**Opiorphin prepropeptide (OPRPN) in Homo sapiens [Q99935]**

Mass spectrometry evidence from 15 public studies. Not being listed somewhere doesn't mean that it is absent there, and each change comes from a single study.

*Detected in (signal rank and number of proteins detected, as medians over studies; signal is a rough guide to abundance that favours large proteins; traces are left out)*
tear fluid and conjunctival cells | rank 10 of 1100 (1 study)
tear fluid | rank 16 of 1800 (9 studies, middle half 13 to 24)
ocular surface | rank 30 of 1600 (1 study)
sputum | rank 500 of 1500 (2 studies, 310 to 680)
skeletal muscle fibers | rank 1100 of 2200 (1 study)
transplanted colon organoids | rank 3000 of 6700 (1 study)
colon organoids | rank 4800 of 7400 (1 study)

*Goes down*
Sjögren's syndrome dry eye vs healthy subjects — tear fluid collected on Schirmer strips from human adults — 23x (n=6)